## Eras GTPase ERas, Mus musculus

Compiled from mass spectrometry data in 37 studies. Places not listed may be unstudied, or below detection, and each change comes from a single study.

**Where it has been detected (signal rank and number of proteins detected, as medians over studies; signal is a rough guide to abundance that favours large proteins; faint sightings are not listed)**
gastruloids [#870 of 5000 (1 study)]
embryo [#1100 of 5700 (1 study)]
retinal progenitor cells [#1300 of 4700 (1 study)]
CGR8 cells [#2100 of 6000 (1 study)]
embryonic stem cells [#2000 of 5000 (22 studies, middle half 1300 to 2400)]
gonadal white adipocytes [#3300 of 7600 (1 study)]
spermatocytes [#3300 of 7000 (1 study)]
LM3 cells [#3800 of 5800 (1 study)]
pluripotent stem cells [#4300 of 7000 (1 study)]

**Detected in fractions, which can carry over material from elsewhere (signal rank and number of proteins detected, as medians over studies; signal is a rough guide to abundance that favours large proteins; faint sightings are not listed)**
stem cells, chromatin [#390 of 4300 (1 study)]
embryonic stem cells, cell surface [#210 of 1000 (1 study)]
embryonic stem cells, mitotic chromosomes [#470 of 3100 (1 study)]
embryonic stem cells, nucleus [#990 of 6700 (1 study)]

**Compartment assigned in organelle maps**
plasma membrane [E14TG2a cells]

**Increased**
mouse embryonic stem cells (E14TG2a) differentiated towards epiblast-like cells; 24 h of epiblast-like cell induction vs untreated: 3.9× (n=4)
mouse embryonic stem cells (E14TG2a) differentiated towards epiblast-like cells; 48 h of epiblast-like cell induction vs untreated: 3.1× (n=4)
mouse embryonic stem cells (E14TG2a) differentiated towards epiblast-like cells; 72 h of epiblast-like cell induction vs untreated: 3.4× (n=4)
mouse E14Tg2a embryonic stem cells; serum/LIF steady state vs 2iL ground state: 6.5× (n=3)
mouse E14Tg2a embryonic stem cells; epiblast-like stem cells (72 h) vs 2iL ground state: 5.6× (n=3)
mouse E14Tg2a embryonic stem cells; 2iL to serum/LIF for 1 day vs 2iL: 6.2× (n=3)
mouse E14Tg2a embryonic stem cells; 2iL to serum/LIF for 3 days vs 2iL: 6.5× (n=3); this study has 2 more such comparisons
medium conditioned for 24 h by gonadal white adipose tissue adipocytes from high-fat-diet-fed mice; medium from Atg7 knockout adipocytes vs medium from wild type adipocytes, both on high-fat diet: 1.8× (n=4)
oocytes isolated from mouse ovaries; postnatal day 5 vs day 2: 6.4× (n=6)
oocytes isolated from mouse ovaries; postnatal day 10 vs day 5: 1.8× (n=6)
oocytes isolated from mouse ovaries; postnatal day 15 vs day 10: 2× (n=6)
oocytes isolated from mouse ovaries; postnatal day 21 vs day 15: 1.6× (n=6)
sorted male germ cells from mouse testis; zygotene vs leptotene spermatocytes: 7.7× (n=3)
sorted male germ cells from mouse testis; early diplotene vs late pachytene spermatocytes: 1900× (n=3)

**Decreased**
46C mouse embryonic stem cells; 2i + LIF medium vs serum + LIF medium: 2× (n=2)
mouse embryonic stem cell-derived gastruloids; 72 h vs 0 h: 1.8× (n=3)
mouse embryonic stem cell-derived gastruloids; 96 h vs 0 h: 1.8× (n=3)
mouse embryonic stem cell-derived gastruloids; 120 h vs 0 h: 4.8× (n=3)
neural stem cells differentiated in culture from mouse E14 embryonic stem cells; Mettl9 knockout vs wild type: 2.6× (n=3)
sorted male germ cells from mouse testis; early pachytene vs zygotene spermatocytes: 3.4× (n=3)

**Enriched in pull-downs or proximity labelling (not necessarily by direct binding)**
EU-RNA click-chemistry pull-downs from mouse embryonic stem cells; EU-labelled vs no-EU control, 0 h of NANOG degradation: quantified only in EU 0 h (n=3)
EU-RNA click-chemistry pull-downs from mouse embryonic stem cells; EU-labelled vs no-EU control, 2 h of NANOG degradation: quantified only in EU 2 h (n=3)

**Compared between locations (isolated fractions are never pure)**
FACS-sorted cells from mouse embryonic stem cell-derived gastruloids; BFP-positive vs reporter-negative cells: 3× higher (n=3)
FACS-sorted cells from mouse embryonic stem cell-derived gastruloids; RFP-positive vs reporter-negative cells: 4.3× higher (n=3)

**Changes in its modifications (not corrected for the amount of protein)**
S13 phosphorylation (Q7TN89): mouse embryonic stem cells grown in SILAC medium; etoposide (0.5 µM, 4 h) vs untreated: 1.5× lower (n=2)
S13 phosphorylation (UID98540): mouse IB10 embryonic stem cells; 0.1 Gy X-rays vs unirradiated, 4 h after irradiation: 1.8× higher (n=6)
S7 phosphorylation (UID27824): mouse IB10 embryonic stem cells; 0.1 Gy X-rays vs unirradiated, 4 h after irradiation: 1.8× higher (n=6)
S8 phosphorylation (Q7TN89): mouse embryonic stem cells grown in SILAC medium; etoposide (0.5 µM, 4 h) vs untreated: 1.8× higher (n=2)